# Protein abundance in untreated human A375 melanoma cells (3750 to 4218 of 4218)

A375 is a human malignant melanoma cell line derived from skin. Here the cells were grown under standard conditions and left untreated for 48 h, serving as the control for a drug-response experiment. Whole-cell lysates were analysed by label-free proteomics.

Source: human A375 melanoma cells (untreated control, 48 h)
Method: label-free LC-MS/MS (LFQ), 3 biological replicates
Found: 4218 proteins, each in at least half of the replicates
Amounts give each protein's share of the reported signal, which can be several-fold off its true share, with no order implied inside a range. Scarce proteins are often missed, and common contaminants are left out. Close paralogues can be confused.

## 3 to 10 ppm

ABCB10
ABI2
ACBD5
ACSF3
ACTR5
ADAM9
ADGRG1
AFAP1
AFTPH
AGPAT1
AHCYL2
AIDA
AIF1L
AKAP10
AKAP17A
AKT2
ALDH5A1
ALDH6A1
ALG1
ALKBH4
ANAPC16
ANKRD52
ANKRD54
ANKZF1
AP2S1
ARHGAP18
ARHGEF11
ARPIN
ARRB1
ARRB2
ARSA
ASCC2
ATM
AVL9
AXL
BAG4
BCAM
BCAS3
BLOC1S1
BRD8
C1orf122
C1orf174
C2orf49
C8orf82
CAAP1
CAMLG
CASK
CCDC59
CCNH
CDC16
CDC23
CDC42BPB
CDK13
CEBPB
CEMIP
CEPT1
CHAF1B
CHCHD1
CHML
CHMP6
CKAP2
CNOT10
CNPY4
COMMD5
COPS9
COQ3
CRAT
CREB1
CST3
CSTF2T
CT45A10
CTDP1
CTNNAL1
CYB5A
CYB5R2
DAB2
DDX49
DDX59
DEGS1
DESI1
DHCR24
DHRS1
DHRS4/DHRS4L2
DHX33
DHX57
DMAC2
DNAJB12
DNAJC19
DNAJC6
DSG2
DSN1
DUSP4
DVL2
EAPP
ECT2
EED
EHMT1
EHMT2
EIPR1
EMC4
EPHA3
ERCC1
ERCC3
ERCC5
ERI1
ERRFI1
EYA3
FAM20B
FAR1
FBXO30
FBXO7
FDX2
FOXJ3
FST
FTSJ1
FXN
GALK2
GAS7
GDAP2
GEMIN2
GEMIN6
GGA2
GGPS1
GLA
GLRX2
GNAO1
GNB4
GOLPH3L
GPAA1
GPX4
GRK2
GSTM2
GSTT1
GULP1
H7C0S8, Argininosuccinate lyase
H7C417, CRAL-TRIO domain-containing protein
HAUS4
HAUS5
HAUS7
HDGFL3
HEATR6
HSF1
HSPA12A
HTT
IBA57
IFT27
ING1
INTS11
INTS13
INTS2
ISCU
ITCH
JUP
KAT7
KAT8
KATNA1
KCTD9
KIAA2013
KIF21A
KIFAP3
KMT2A
KNTC1
L3HYPDH
LCMT2
LGALSL
LIG4
LIMCH1
LMAN2L
LRP1
LRP8
LSS
MAGED1
MARK2
MAX
MCM3AP
MECR
MED14
MED29
MED31
MED8
METTL26
MGST1
Mgu
MIA2
MID1
MIEN1
MKKS
MMAB
MORC3
MORF4L2
MRGBP
MRPL22
MRPL38
MRPL58
MRPS18A
MRPS30
MRPS33
MTG1
MTHFS
MVK
MYLK
N4BP1
NANP
NCOA6
NDUFAF1
NDUFB7
NECAP1
NEDD1
NEDD4
NFATC2
NFKBIE
NFYA
NGFR
NHEJ1
NIPBL
NKAP
NMI
NOA1
NOTCH1
NOTCH2
NR3C1
NRF1
NSD2
NSUN6
NT5C3B
NT5DC2
NTHL1
NUP210
NUP42
OPTN
ORC2
PALS1
PARD3
PCBD1
PDCD2
PDCL
PDIA5
PDLIM3
PDPK2P/PDPK1
PEX5
PGPEP1
PHLDB2
PIK3R2
PIP5K1A
PNKP
PNO1
POLB
POLR2I
POLR3E
POMK
PPCDC
PPIC
PPIG
PPOX
PRKCA
PRKCI
PRKRIP1
PRNP
PRORP
PRPF38B
PTPMT1
PTPN2
QNG1
QPCTL
QRSL1
QSER1
RAB22A
RAB9A
RABAC1
RABIF
RAF1
RAMAC
RAP1A
RAP2B
RASA3
RBM33
RBM4B
RBPJ
RELCH
RIPK1
RNASEH2B
RNF213
RP2
RPAIN
RPL37
RPP14
RPTOR
RRAGA/RRAGB
RRM2B
RTKN
RUNX1
S100A3
SAMD9
SCAF1
SCAF8
SCAMP4
SCO2
SCOC
SDR39U1
SESTD1
SGPL1
SLBP
SLC2A3
SLC30A7
SLC35E1
SLC43A3
SLC44A1
SMAD3/SMAD9
SMG8
SNCA
SNTB1
SNX18
SPATA20
SPTY2D1
SRXN1
ST3GAL4
STEEP1
STK39
SYF2
SYNJ2BP
SYPL1
TAF1L/TAF1
TAF6L
TANC2
TANGO6
TAPBP
TAX1BP1
TBC1D10B
TBC1D24
TBL1X/TBL1Y
TCF7L2
TDP2
TEAD1/TEAD4/TEAD3
TENT4B
TFAP4
THG1L
THOC7
TIMM29
TIMP1
TLE3
TMBIM6
TMED8
TMEM209
TMT1B
TNFRSF10B
TPMT
TRADD
TRAPPC6B
TRIAP1
TRIM24
TRMT5
TSSC4
TTC17
TTC5
TTF2
TUSC2
UBAC1
UBR2
UCK1
UPF3B
UQCC3
USE1
USF2
USP13
USP16
USP48
UTP25
VIPAS39
VKORC1L1
VPS13C
VPS26C
VPS36
VTI1A
WDR44
WDR45
WDR81
WRAP53
XPO4
YIF1B
YIPF5
YTHDC2
ZC3H13
ZCRB1
ZFAND5
ZFAND6
ZFPL1
ZFYVE19
ZMYM3
ZNF428
ZNF687
ZNF706

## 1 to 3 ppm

ACBD6
AMOT
ASB6
BCKDK
BDH2
BLOC1S2
BOLA3
BPHL
CACUL1
CASC3
CCDC93
CD320
CDCA3
CIZ1
CLP1
COX11
DHTKD1
DHX35
DNAJB4
DSCC1
EDRF1
EEF2K
EXOC6
EXOG
FAM107B
GNG10/DNAJC25
GORAB
H6PD
HECTD3
HSPA2
ISG15
KLHL7
LIMD1
MED21
MRTFB
NAA16
NAT1
NFKBIB
PBX2
PDSS1
PI4KA
PIK3R1
POLR1E
PTBP2
RAB38
RAD54L2
RAI1
RAPGEF2
RNF220
RNF7
SH2B3
SIK3
SLC35F6
SLITRK6
SMG7
SMYD3
SPAG1
STAG1
STRA6
TAF8
TCEAL4
THNSL1
TNFAIP2
TNRC6B
TOR2A
TPBG
TXNDC15
UBE2B
UGT8
UNC93B1
USP3
VEZF1
VSNL1
ZCCHC9
ZEB1
ZFYVE1

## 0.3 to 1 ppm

MAGEB2

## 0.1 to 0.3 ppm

HMOX1